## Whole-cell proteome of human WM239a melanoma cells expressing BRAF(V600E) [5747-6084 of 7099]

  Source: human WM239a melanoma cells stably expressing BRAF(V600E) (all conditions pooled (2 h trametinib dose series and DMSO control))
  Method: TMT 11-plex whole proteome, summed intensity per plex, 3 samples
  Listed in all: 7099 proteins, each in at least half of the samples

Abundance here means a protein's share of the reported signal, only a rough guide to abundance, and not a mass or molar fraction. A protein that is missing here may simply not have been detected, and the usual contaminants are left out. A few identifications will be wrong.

rank,gene,accession,description,share (ppm),seen_in
5747,CCNYL1,Q8N7R7,Cyclin-Y-like protein 1,2.5,2/3
5748,STAT5B,P51692,Signal transducer and activator of transcription 5B,2.5,3/3
5749,MICU2,Q8IYU8,"Calcium uptake protein 2, mitochondrial",2.5,3/3
5750,CRACD,Q6ZU35,Capping protein-inhibiting regulator of actin dynamics,2.5,3/3
5751,THTPA,Q9BU02,Thiamine-triphosphatase,2.5,3/3
5752,B4GALT4,O60513,"Beta-1,4-galactosyltransferase 4",2.5,3/3
5753,HAUS3,Q68CZ6,HAUS augmin-like complex subunit 3,2.5,2/3
5754,GDE1,Q9NZC3,Glycerophosphodiester phosphodiesterase 1,2.5,3/3
5755,ITFG1,Q8TB96,T-cell immunomodulatory protein,2.5,3/3
5756,PIGO,Q8TEQ8,"GPI ethanolamine phosphate transferase 3, catalytic subunit",2.5,3/3
5757,ATF6,P18850,Cyclic AMP-dependent transcription factor ATF-6 alpha,2.5,3/3
5758,TMEM115,Q12893,Transmembrane protein 115,2.5,2/3
5759,STX2,P32856,Syntaxin-2,2.4,3/3
5760,TSPAN6,O43657,Tetraspanin-6,2.4,3/3
5761,MARF1,Q9Y4F3,Meiosis regulator and mRNA stability factor 1,2.4,3/3
5762,FAM133B,Q5BKY9,Protein FAM133B,2.4,2/3
5763,DCUN1D4,Q92564,DCN1-like protein 4,2.4,3/3
5764,MDFIC,Q9P1T7,MyoD family inhibitor domain-containing protein,2.4,3/3
5765,NEPRO,Q6NW34,Nucleolus and neural progenitor protein,2.4,3/3
5766,MBP,P02686,Myelin basic protein,2.4,2/3
5767,LHFPL2,Q6ZUX7,LHFPL tetraspan subfamily member 2 protein,2.4,3/3
5768,CHSY1,Q86X52,Chondroitin sulfate synthase 1,2.4,3/3
5769,B4GAT1,O43505,"Beta-1,4-glucuronyltransferase 1",2.4,2/3
5770,MINDY1,Q8N5J2,Ubiquitin carboxyl-terminal hydrolase MINDY-1,2.4,3/3
5771,KBTBD4,Q9NVX7,Kelch repeat and BTB domain-containing protein 4,2.4,3/3
5772,ZDHHC17,Q8IUH5,Palmitoyltransferase ZDHHC17,2.4,2/3
5773,CMTR2,Q8IYT2,Cap-specific mRNA (nucleoside-2'-O-)-methyltransferase 2,2.4,3/3
5774,FOXRED2,Q8IWF2,FAD-dependent oxidoreductase domain-containing protein 2,2.4,3/3
5775,CLASRP,Q8N2M8,CLK4-associating serine/arginine rich protein,2.4,3/3
5776,ATG2A,Q2TAZ0,Autophagy-related protein 2 homolog A,2.4,3/3
5777,MT-CYB,P00156,Cytochrome b,2.4,3/3
5778,MTM1,Q13496,Myotubularin,2.4,3/3
5779,TBC1D22A,Q8WUA7,TBC1 domain family member 22A,2.4,3/3
5780,VPS72,Q15906,Vacuolar protein sorting-associated protein 72 homolog,2.4,3/3
5781,POP4,O95707,Ribonuclease P protein subunit p29,2.4,2/3
5782,EIF4EBP2,Q13542,Eukaryotic translation initiation factor 4E-binding protein 2,2.4,2/3
5783,CYB5R2,Q6BCY4,NADH-cytochrome b5 reductase 2,2.4,3/3
5784,ACYP2,P14621,Acylphosphatase-2,2.4,3/3
5785,TAF9B,Q9HBM6,Transcription initiation factor TFIID subunit 9B,2.4,3/3
5786,BAIAP2L2,Q6UXY1,BAR/IMD domain-containing adapter protein 2-like 2,2.4,3/3
5787,SOX8,P57073,Transcription factor SOX-8,2.4,2/3
5788,SESN3,P58005,Sestrin-3,2.4,3/3
5789,GPSM1,Q86YR5,G-protein-signaling modulator 1,2.4,3/3
5790,HUS1,O60921,Checkpoint protein HUS1,2.4,3/3
5791,SETD2,Q9BYW2,Histone-lysine N-methyltransferase SETD2,2.4,3/3
5792,DHRS1,Q96LJ7,Dehydrogenase/reductase SDR family member 1,2.4,3/3
5793,DGAT1,O75907,Diacylglycerol O-acyltransferase 1,2.4,3/3
5794,TRIM47,Q96LD4,E3 ubiquitin-protein ligase TRIM47,2.4,3/3
5795,GALNT11,Q8NCW6,Polypeptide N-acetylgalactosaminyltransferase 11,2.4,3/3
5796,KHNYN,O15037,Protein KHNYN,2.4,3/3
5797,NKIRAS2,Q9NYR9,NF-kappa-B inhibitor-interacting Ras-like protein 2,2.4,3/3
5798,MED9,Q9NWA0,Mediator of RNA polymerase II transcription subunit 9,2.4,2/3
5799,ANGPT1,Q15389,Angiopoietin-1,2.4,3/3
5800,SDC2,P34741,Syndecan-2,2.4,3/3
5801,CORO2B,Q9UQ03,Coronin-2B,2.4,3/3
5802,HAUS1,Q96CS2,HAUS augmin-like complex subunit 1,2.3,3/3
5803,ZNF654,Q8IZM8,Zinc finger protein 654,2.3,3/3
5804,CEP170B,Q9Y4F5,Centrosomal protein of 170 kDa protein B,2.3,3/3
5805,AP1AR,Q63HQ0,AP-1 complex-associated regulatory protein,2.3,3/3
5806,DYM,Q7RTS9,Dymeclin,2.3,2/3
5807,DHRS13,Q6UX07,Dehydrogenase/reductase SDR family member 13,2.3,3/3
5808,SLC39A8,Q9C0K1,Metal cation symporter ZIP8,2.3,2/3
5809,SDC4,P31431,Syndecan-4,2.3,3/3
5810,PIGA,P37287,Phosphatidylinositol N-acetylglucosaminyltransferase subunit A,2.3,3/3
5811,FAM89A,Q96GI7,Protein FAM89A,2.3,3/3
5812,MFSD11,O43934,UNC93-like protein MFSD11,2.3,2/3
5813,OPA3,Q9H6K4,Optic atrophy 3 protein,2.3,3/3
5814,PISD,Q9UG56,"Phosphatidylserine decarboxylase proenzyme, mitochondrial",2.3,3/3
5815,ZNF618,Q5T7W0,Zinc finger protein 618,2.3,3/3
5816,MED18,Q9BUE0,Mediator of RNA polymerase II transcription subunit 18,2.3,3/3
5817,TMEM11,P17152,"Transmembrane protein 11, mitochondrial",2.3,2/3
5818,RAD54L2,Q9Y4B4,Helicase ARIP4,2.3,3/3
5819,MTHFSD,Q2M296,Methenyltetrahydrofolate synthase domain-containing protein,2.3,3/3
5820,ECSIT,Q9BQ95,"Evolutionarily conserved signaling intermediate in Toll pathway, mitochondrial",2.3,3/3
5821,ABRAXAS1,Q6UWZ7,BRCA1-A complex subunit Abraxas 1,2.3,3/3
5822,KIAA1217,Q5T5P2,Sickle tail protein homolog,2.3,2/3
5823,ALDH5A1,P51649,"Succinate-semialdehyde dehydrogenase, mitochondrial",2.3,3/3
5824,BBLN,Q9BUW7,Bublin coiled-coil protein,2.3,3/3
5825,SARAF,Q96BY9,Store-operated calcium entry-associated regulatory factor,2.3,3/3
5826,LIMK1,P53667,LIM domain kinase 1,2.3,3/3
5827,SUCO,Q9UBS9,SUN domain-containing ossification factor,2.3,3/3
5828,SOX13,Q9UN79,Transcription factor SOX-13,2.3,3/3
5829,INPP4B,O15327,Inositol polyphosphate 4-phosphatase type II,2.3,3/3
5830,GABPB1,Q06547,GA-binding protein subunit beta-1,2.3,3/3
5831,MAML2,Q8IZL2,Mastermind-like protein 2,2.3,3/3
5832,ABL2,P42684,Tyrosine-protein kinase ABL2,2.3,3/3
5833,NR2C2AP,Q86WQ0,Nuclear receptor 2C2-associated protein,2.3,3/3
5834,BAG1,Q99933,BAG family molecular chaperone regulator 1,2.3,3/3
5835,TRAF4,Q9BUZ4,TNF receptor-associated factor 4,2.3,3/3
5836,GIGYF1,O75420,GRB10-interacting GYF protein 1,2.3,3/3
5837,C1orf174,Q8IYL3,UPF0688 protein C1orf174,2.3,3/3
5838,YIPF1,Q9Y548,Protein YIPF1,2.3,3/3
5839,SMCR8,Q8TEV9,Guanine nucleotide exchange protein SMCR8,2.3,3/3
5840,PARD6B,Q9BYG5,Partitioning defective 6 homolog beta,2.3,3/3
5841,MMP24OS,A0A0U1RRL7,Protein MMP24OS,2.3,3/3
5842,LRRC8C,Q8TDW0,Volume-regulated anion channel subunit LRRC8C,2.3,3/3
5843,TXNIP,Q9H3M7,Thioredoxin-interacting protein,2.3,3/3
5844,NAV2,Q8IVL1,Neuron navigator 2,2.3,3/3
5845,NDUFV3,P56181,"NADH dehydrogenase [ubiquinone] flavoprotein 3, mitochondrial",2.3,3/3
5846,SLC19A1,P41440,Reduced folate transporter,2.3,3/3
5847,ATG12,O94817,Ubiquitin-like protein ATG12,2.3,2/3
5848,C5orf24,Q7Z6I8,UPF0461 protein C5orf24,2.3,2/3
5849,MED22,Q15528,Mediator of RNA polymerase II transcription subunit 22,2.3,3/3
5850,IFNGR1,P15260,Interferon gamma receptor 1,2.3,3/3
5851,PTCH1,Q13635,Protein patched homolog 1,2.2,2/3
5852,SPINDOC,Q9BUA3,Spindlin interactor and repressor of chromatin-binding protein,2.2,3/3
5853,ITPRIPL2,Q3MIP1,"Inositol 1,4,5-trisphosphate receptor-interacting protein-like 2",2.2,3/3
5854,MED7,O43513,Mediator of RNA polymerase II transcription subunit 7,2.2,3/3
5855,KATNB1,Q9BVA0,Katanin p80 WD40 repeat-containing subunit B1,2.2,3/3
5856,POLR2F,P61218,"DNA-directed RNA polymerases I, II, and III subunit RPABC2",2.2,2/3
5857,AHCYL2,Q96HN2,Adenosylhomocysteinase 3,2.2,3/3
5858,TPRN,Q4KMQ1,Taperin,2.2,3/3
5859,GLMP,Q8WWB7,Glycosylated lysosomal membrane protein,2.2,2/3
5860,ARID2,Q68CP9,AT-rich interactive domain-containing protein 2,2.2,3/3
5861,RAPGEF4,Q8WZA2,Rap guanine nucleotide exchange factor 4,2.2,3/3
5862,DPH2,Q9BQC3,2-(3-amino-3-carboxypropyl)histidine synthase subunit 2,2.2,3/3
5863,MINDY3,Q9H8M7,Ubiquitin carboxyl-terminal hydrolase MINDY-3,2.2,3/3
5864,WDR73,Q6P4I2,Integrator complex assembly factor WDR73,2.2,3/3
5865,COX14,Q96I36,Cytochrome c oxidase assembly protein COX14,2.2,2/3
5866,MARCHF5,Q9NX47,E3 ubiquitin-protein ligase MARCHF5,2.2,2/3
5867,ARMH3,Q5T2E6,Armadillo-like helical domain-containing protein 3,2.2,2/3
5868,SLC26A6,Q9BXS9,Solute carrier family 26 member 6,2.2,3/3
5869,STK25,O00506,Serine/threonine-protein kinase 25,2.2,3/3
5870,PMM1,Q92871,Phosphomannomutase 1,2.2,3/3
5871,CHPF2,Q9P2E5,Chondroitin sulfate glucuronyltransferase,2.2,3/3
5872,SIAE,Q9HAT2,Sialate O-acetylesterase,2.2,3/3
5873,CACTIN,Q8WUQ7,Splicing factor Cactin,2.2,3/3
5874,RRN3/RRN3P2,Q9NYV6,RNA polymerase I-specific transcription initiation factor RRN3,2.2,2/3
5875,RCOR3,Q9P2K3,REST corepressor 3,2.2,3/3
5876,ZFP36L2,P47974,mRNA decay activator protein ZFP36L2,2.2,3/3
5877,SPIRE1,Q08AE8,Protein spire homolog 1,2.2,3/3
5878,NSMCE4A,Q9NXX6,Non-structural maintenance of chromosomes element 4 homolog A,2.2,3/3
5879,VAT1L,Q9HCJ6,Synaptic vesicle membrane protein VAT-1 homolog-like,2.2,3/3
5880,FAM168A,Q92567,Protein FAM168A,2.2,3/3
5881,ELP5,Q8TE02,Elongator complex protein 5,2.2,2/3
5882,MFSD4B,Q5TF39,Sodium-dependent glucose transporter 1,2.2,3/3
5883,NR2F2,P24468,COUP transcription factor 2,2.2,3/3
5884,LGALSL,Q3ZCW2,Galectin-related protein,2.2,2/3
5885,TATDN3,Q17R31,Deoxyribonuclease TATDN3,2.2,3/3
5886,SPNS1,Q9H2V7,Protein spinster homolog 1,2.2,2/3
5887,ALKBH7,Q9BT30,"Alpha-ketoglutarate-dependent dioxygenase alkB homolog 7, mitochondrial",2.2,3/3
5888,CBR4,Q8N4T8,3-oxoacyl-[acyl-carrier-protein] reductase,2.1,3/3
5889,B4GALT7,Q9UBV7,"Beta-1,4-galactosyltransferase 7",2.1,3/3
5890,MIA,Q16674,Melanoma-derived growth regulatory protein,2.1,3/3
5891,PAGE5,Q96GU1,P antigen family member 5,2.1,3/3
5892,CNPY4,Q8N129,Protein canopy homolog 4,2.1,2/3
5893,PSMB10,P40306,Proteasome subunit beta type-10,2.1,3/3
5894,CCNL1,Q9UK58,Cyclin-L1,2.1,3/3
5895,MAGEA3,P43357,Melanoma-associated antigen 3,2.1,3/3
5896,SMG6,Q86US8,Telomerase-binding protein EST1A,2.1,3/3
5897,CDK8,P49336,Cyclin-dependent kinase 8,2.1,3/3
5898,TBC1D16,Q8TBP0,TBC1 domain family member 16,2.1,3/3
5899,CRELD1,Q96HD1,Protein disulfide isomerase CRELD1,2.1,3/3
5900,C9orf40,Q8IXQ3,Uncharacterized protein C9orf40,2.1,3/3
5901,MSL1,Q68DK7,Male-specific lethal 1 homolog,2.1,3/3
5902,HOMER1,Q86YM7,Homer protein homolog 1,2.1,3/3
5903,CSNK1G1,Q9HCP0,Casein kinase I isoform gamma-1,2.1,2/3
5904,IFT56,A0AVF1,Intraflagellar transport protein 56,2.1,3/3
5905,CTH,P32929,Cystathionine gamma-lyase,2.1,3/3
5906,ALKBH4,Q9NXW9,Alpha-ketoglutarate-dependent dioxygenase alkB homolog 4,2.1,3/3
5907,KIF1C,O43896,Kinesin-like protein KIF1C,2.1,3/3
5908,IRF9,Q00978,Interferon regulatory factor 9,2.1,3/3
5909,RAD1,O60671,Cell cycle checkpoint protein RAD1,2.1,2/3
5910,R3HDM1,Q15032,R3H domain-containing protein 1,2.1,3/3
5911,ARHGAP32,A7KAX9,Rho GTPase-activating protein 32,2.1,3/3
5912,RRAGD,Q9NQL2,Ras-related GTP-binding protein D,2.1,3/3
5913,SLC9A1,P19634,Sodium/hydrogen exchanger 1,2.1,3/3
5914,MANEA,Q5SRI9,"Glycoprotein endo-alpha-1,2-mannosidase",2.1,3/3
5915,XXYLT1,Q8NBI6,Xyloside xylosyltransferase 1,2.1,3/3
5916,PIK3R2,O00459,Phosphatidylinositol 3-kinase regulatory subunit beta,2.1,3/3
5917,BTBD2,Q9BX70,BTB/POZ domain-containing protein 2,2.1,3/3
5918,SRR,Q9GZT4,Serine racemase,2.1,3/3
5919,UBB/UBC,P0CG47,Polyubiquitin-B,2.1,3/3
5920,ENPP1,P22413,Ectonucleotide pyrophosphatase/phosphodiesterase family member 1,2.1,3/3
5921,NACAD,O15069,NAC-alpha domain-containing protein 1,2.1,2/3
5922,DGKZ,Q13574,Diacylglycerol kinase zeta,2.1,3/3
5923,IFT22,Q9H7X7,Intraflagellar transport protein 22 homolog,2.1,3/3
5924,CCDC127,Q96BQ5,Coiled-coil domain-containing protein 127,2.1,3/3
5925,POP5,Q969H6,Ribonuclease P/MRP protein subunit POP5,2.1,3/3
5926,FBXO4,Q9UKT5,F-box only protein 4,2.1,3/3
5927,PRR12,Q9ULL5,Proline-rich protein 12,2.1,3/3
5928,CLSTN1,O94985,Calsyntenin-1,2.1,3/3
5929,ZWINT,O95229,Outer kinetochore KNL1 complex subunit ZWINT,2.1,3/3
5930,SNX29,Q8TEQ0,Sorting nexin-29,2.1,3/3
5931,AIRIM,Q9NX04,AFG2-interacting ribosome maturation factor,2.1,3/3
5932,TNFRSF12A,Q9NP84,Tumor necrosis factor receptor superfamily member 12A,2.1,3/3
5933,MTRES1,Q9P0P8,Mitochondrial transcription rescue factor 1,2.1,3/3
5934,TMEM248,Q9NWD8,Transmembrane protein 248,2.1,2/3
5935,FCSK,Q8N0W3,L-fucose kinase,2.1,3/3
5936,TTI2,Q6NXR4,TELO2-interacting protein 2,2.1,3/3
5937,BNC2,Q6ZN30,Zinc finger protein basonuclin-2,2.1,3/3
5938,ASXL2,Q76L83,Putative Polycomb group protein ASXL2,2,3/3
5939,GMEB1,Q9Y692,Glucocorticoid modulatory element-binding protein 1,2,2/3
5940,TAF2,Q6P1X5,Transcription initiation factor TFIID subunit 2,2,3/3
5941,PHF19,Q5T6S3,PHD finger protein 19,2,3/3
5942,PARG,Q86W56,Poly(ADP-ribose) glycohydrolase,2,3/3
5943,CELSR2,Q9HCU4,Cadherin EGF LAG seven-pass G-type receptor 2,2,3/3
5944,ZNF512B,Q96KM6,Zinc finger protein 512B,2,3/3
5945,TTC21B,Q7Z4L5,Tetratricopeptide repeat protein 21B,2,3/3
5946,CUL7,Q14999,Cullin-7,2,3/3
5947,SLC25A25,Q6KCM7,Mitochondrial adenyl nucleotide antiporter SLC25A25,2,3/3
5948,YY2,O15391,Transcription factor YY2,2,2/3
5949,FAM32A,Q9Y421,Protein FAM32A,2,3/3
5950,TCF20,Q9UGU0,Transcription factor 20,2,2/3
5951,ARAF,P10398,Serine/threonine-protein kinase A-Raf,2,3/3
5952,TMEM63B,Q5T3F8,Mechanosensitive cation channel TMEM63B,2,3/3
5953,IFIT2,P09913,Interferon-induced protein with tetratricopeptide repeats 2,2,2/3
5954,PDE4D,Q08499,"3',5'-cyclic-AMP phosphodiesterase 4D",2,3/3
5955,BORCS7,Q96B45,BLOC-1-related complex subunit 7,2,2/3
5956,KDELR3,O43731,ER lumen protein-retaining receptor 3,2,3/3
5957,PLA2G15,Q8NCC3,Lysosomal phospholipase A and acyltransferase,2,3/3
5958,ANGEL2,Q5VTE6,Protein angel homolog 2,2,3/3
5959,PRKAB2,O43741,5'-AMP-activated protein kinase subunit beta-2,2,3/3
5960,GSDME,O60443,Gasdermin-E,2,2/3
5961,ALAS1,P13196,"5-aminolevulinate synthase, non-specific, mitochondrial",2,3/3
5962,GON4L,Q3T8J9,GON-4-like protein,2,2/3
5963,BTN2A1,Q7KYR7,Butyrophilin subfamily 2 member A1,2,2/3
5964,PARP2,Q9UGN5,Poly [ADP-ribose] polymerase 2,2,3/3
5965,ATP11B,Q9Y2G3,Phospholipid-transporting ATPase IF,2,3/3
5966,SYNGR1,O43759,Synaptogyrin-1,2,2/3
5967,ZNHIT1,O43257,Zinc finger HIT domain-containing protein 1,2,2/3
5968,BCR,P11274,Breakpoint cluster region protein,2,3/3
5969,LRIF1,Q5T3J3,Ligand-dependent nuclear receptor-interacting factor 1,2,3/3
5970,SLC9A6,Q92581,Sodium/hydrogen exchanger 6,2,2/3
5971,KLHL36,Q8N4N3,Kelch-like protein 36,2,3/3
5972,BARD1,Q99728,BRCA1-associated RING domain protein 1,2,3/3
5973,ELP6,Q0PNE2,Elongator complex protein 6,2,3/3
5974,GORASP1,Q9BQQ3,Golgi reassembly-stacking protein 1,2,3/3
5975,OMA1,Q96E52,"Metalloendopeptidase OMA1, mitochondrial",2,2/3
5976,FCHO2,Q0JRZ9,F-BAR domain only protein 2,2,3/3
5977,LRRC42,Q9Y546,Leucine-rich repeat-containing protein 42,2,3/3
5978,POGK,Q9P215,Pogo transposable element with KRAB domain,2,3/3
5979,METTL18,O95568,Histidine protein methyltransferase 1 homolog,2,3/3
5980,CABIN1,Q9Y6J0,Calcineurin-binding protein cabin-1,2,3/3
5981,CENPS,Q8N2Z9,Centromere protein S,2,3/3
5982,KIFC3,Q9BVG8,Kinesin-like protein KIFC3,2,3/3
5983,TVP23B/TVP23C,Q9NYZ1,Golgi apparatus membrane protein TVP23 homolog B,2,2/3
5984,KIAA0930,Q6ICG6,Uncharacterized protein KIAA0930,2,3/3
5985,BRD1,O95696,Bromodomain-containing protein 1,2,3/3
5986,METAP1D,Q6UB28,"Methionine aminopeptidase 1D, mitochondrial",2,2/3
5987,TADA1,Q96BN2,Transcriptional adapter 1,2,3/3
5988,PPP3CB,P16298,Serine/threonine-protein phosphatase 2B catalytic subunit beta isoform,1.9,3/3
5989,PSMC3IP,Q9P2W1,Homologous-pairing protein 2 homolog,1.9,3/3
5990,ZNF280C,Q8ND82,Zinc finger protein 280C,1.9,3/3
5991,GGT7,Q9UJ14,Glutathione hydrolase 7,1.9,3/3
5992,TOP3A,Q13472,DNA topoisomerase 3-alpha,1.9,3/3
5993,ARHGAP10,A1A4S6,Rho GTPase-activating protein 10,1.9,3/3
5994,IFT74,Q96LB3,Intraflagellar transport protein 74 homolog,1.9,2/3
5995,BLOC1S3,Q6QNY0,Biogenesis of lysosome-related organelles complex 1 subunit 3,1.9,2/3
5996,ATAD5,Q96QE3,ATPase family AAA domain-containing protein 5,1.9,3/3
5997,SDHAF3,Q9NRP4,"Succinate dehydrogenase assembly factor 3, mitochondrial",1.9,2/3
5998,RNF121,Q9H920,E3 ubiquitin ligase RNF121,1.9,3/3
5999,TMUB2,Q71RG4,Transmembrane and ubiquitin-like domain-containing protein 2,1.9,3/3
6000,NHEJ1,Q9H9Q4,Non-homologous end-joining factor 1,1.9,3/3
6001,REL,Q04864,Proto-oncogene c-Rel,1.9,3/3
6002,SULF1,Q8IWU6,Extracellular sulfatase Sulf-1,1.9,3/3
6003,PPP1R11,O60927,E3 ubiquitin-protein ligase PPP1R11,1.9,3/3
6004,NEDD9,Q14511,Enhancer of filamentation 1,1.9,3/3
6005,KCTD5,Q9NXV2,BTB/POZ domain-containing protein KCTD5,1.9,3/3
6006,SHFL,Q9NUL5,Shiftless antiviral inhibitor of ribosomal frameshifting protein,1.9,2/3
6007,TMEM161A,Q9NX61,Transmembrane protein 161A,1.9,3/3
6008,TADA3,O75528,Transcriptional adapter 3,1.9,3/3
6009,SPATS2,Q86XZ4,Spermatogenesis-associated serine-rich protein 2,1.9,3/3
6010,POSTN,Q15063,Periostin,1.9,3/3
6011,GYG2,O15488,Glycogenin-2,1.9,3/3
6012,APPBP2,Q92624,Amyloid protein-binding protein 2,1.9,3/3
6013,TUBGCP5,Q96RT8,Gamma-tubulin complex component 5,1.9,3/3
6014,KIFAP3,Q92845,Kinesin-associated protein 3,1.9,3/3
6015,CRTC2,Q53ET0,CREB-regulated transcription coactivator 2,1.9,3/3
6016,RIOK3,O14730,Serine/threonine-protein kinase RIO3,1.9,3/3
6017,ECHDC3,Q96DC8,"Enoyl-CoA hydratase domain-containing protein 3, mitochondrial",1.9,2/3
6018,GIPC3,Q8TF64,PDZ domain-containing protein GIPC3,1.9,3/3
6019,PHOX2B,Q99453,Paired mesoderm homeobox protein 2B,1.9,2/3
6020,ARHGEF17,Q96PE2,Rho guanine nucleotide exchange factor 17,1.9,3/3
6021,ZHX2,Q9Y6X8,Zinc fingers and homeoboxes protein 2,1.9,3/3
6022,MED21,Q13503,Mediator of RNA polymerase II transcription subunit 21,1.9,2/3
6023,ZFP36L1,Q07352,mRNA decay activator protein ZFP36L1,1.9,3/3
6024,SDC3,O75056,Syndecan-3,1.9,3/3
6025,CEP85L,Q5SZL2,Centrosomal protein of 85 kDa-like,1.9,3/3
6026,FBXO9,Q9UK97,F-box only protein 9,1.9,3/3
6027,TMEM164,Q5U3C3,Transmembrane protein 164,1.9,3/3
6028,DTNA,Q9Y4J8,Dystrobrevin alpha,1.9,3/3
6029,COX19,Q49B96,Cytochrome c oxidase assembly protein COX19,1.9,3/3
6030,RBPMS,Q93062,RNA-binding protein with multiple splicing,1.9,3/3
6031,MAPDA,Q6DHV7,N6-Methyl-AMP deaminase,1.9,3/3
6032,DUSP6,Q16828,Dual specificity protein phosphatase 6,1.9,2/3
6033,EPHB4,P54760,Ephrin type-B receptor 4,1.8,3/3
6034,FADD,Q13158,FAS-associated death domain protein,1.8,2/3
6035,RPP14,O95059,Ribonuclease P protein subunit p14,1.8,3/3
6036,TMEM177,Q53S58,Transmembrane protein 177,1.8,3/3
6037,CHKB,Q9Y259,Choline/ethanolamine kinase,1.8,3/3
6038,SNX14,Q9Y5W7,Sorting nexin-14,1.8,3/3
6039,ADCK1,Q86TW2,AarF domain-containing protein kinase 1,1.8,3/3
6040,PAN2,Q504Q3,PAN2-PAN3 deadenylation complex catalytic subunit PAN2,1.8,3/3
6041,DNMBP,Q6XZF7,Dynamin-binding protein,1.8,3/3
6042,TDP2,O95551,Tyrosyl-DNA phosphodiesterase 2,1.8,3/3
6043,AKAP17A,Q02040,A-kinase anchor protein 17A,1.8,3/3
6044,ALX1,Q15699,ALX homeobox protein 1,1.8,3/3
6045,MKRN1,Q9UHC7,E3 ubiquitin-protein ligase makorin-1,1.8,3/3
6046,ART3,Q13508,Ecto-ADP-ribosyltransferase 3,1.8,3/3
6047,SNX7,Q9UNH6,Sorting nexin-7,1.8,3/3
6048,DNMT3A,Q9Y6K1,DNA (cytosine-5)-methyltransferase 3A,1.8,3/3
6049,ANKRD27,Q96NW4,Ankyrin repeat domain-containing protein 27,1.8,3/3
6050,TDP1,Q9NUW8,Tyrosyl-DNA phosphodiesterase 1,1.8,3/3
6051,REEP3,Q6NUK4,Receptor expression-enhancing protein 3,1.8,3/3
6052,MIS18A,Q9NYP9,Protein Mis18-alpha,1.8,3/3
6053,RSPRY1,Q96DX4,RING finger and SPRY domain-containing protein 1,1.8,3/3
6054,HCFC2,Q9Y5Z7,Host cell factor 2,1.8,3/3
6055,TEX30,Q5JUR7,Testis-expressed protein 30,1.8,3/3
6056,BCL7B,Q9BQE9,B-cell CLL/lymphoma 7 protein family member B,1.8,2/3
6057,PDZD11,Q5EBL8,PDZ domain-containing protein 11,1.8,2/3
6058,GREB1,Q4ZG55,Protein GREB1,1.8,3/3
6059,NDOR1,Q9UHB4,NADPH-dependent diflavin oxidoreductase 1,1.8,3/3
6060,PRDM2,Q13029,PR domain zinc finger protein 2,1.8,3/3
6061,SHKBP1,Q8TBC3,SH3KBP1-binding protein 1,1.8,3/3
6062,RNF145,Q96MT1,RING finger protein 145,1.8,3/3
6063,SLC12A6,Q9UHW9,Solute carrier family 12 member 6,1.8,2/3
6064,ENOX1,Q8TC92,Ecto-NOX disulfide-thiol exchanger 1,1.8,3/3
6065,FAM124A,Q86V42,Protein FAM124A,1.8,3/3
6066,ATF1,P18846,Cyclic AMP-dependent transcription factor ATF-1,1.8,3/3
6067,RMDN2,Q96LZ7,Regulator of microtubule dynamics protein 2,1.8,3/3
6068,ZSWIM8,A7E2V4,Zinc finger SWIM domain-containing protein 8,1.8,3/3
6069,FLRT2,O43155,Leucine-rich repeat transmembrane protein FLRT2,1.8,3/3
6070,PHF20L1,A8MW92,PHD finger protein 20-like protein 1,1.8,3/3
6071,NCOA4,Q13772,Nuclear receptor coactivator 4,1.8,3/3
6072,NEIL2,Q969S2,Endonuclease 8-like 2,1.8,3/3
6073,IFT20,Q8IY31,Intraflagellar transport protein 20 homolog,1.8,2/3
6074,ABL1,P00519,Tyrosine-protein kinase ABL1,1.8,3/3
6075,GEMIN7,Q9H840,Gem-associated protein 7,1.8,3/3
6076,INPP5B,P32019,"Type II inositol 1,4,5-trisphosphate 5-phosphatase",1.8,2/3
6077,TRAF3IP2,O43734,E3 ubiquitin ligase TRAF3IP2,1.8,3/3
6078,PAPOLG,Q9BWT3,Poly(A) polymerase gamma,1.8,2/3
6079,BICD1,Q96G01,Protein bicaudal D homolog 1,1.8,3/3
6080,MAGEC2,Q9UBF1,Melanoma-associated antigen C2,1.8,2/3
6081,TAF5L,O75529,TAF5-like RNA polymerase II p300/CBP-associated factor-associated factor 65 kDa subunit 5L,1.8,3/3
6082,GRAMD1A,Q96CP6,Protein Aster-A,1.8,3/3
6083,TFAP4,Q01664,Transcription factor AP-4,1.8,2/3
6084,FIG4,Q92562,Polyphosphoinositide phosphatase,1.8,3/3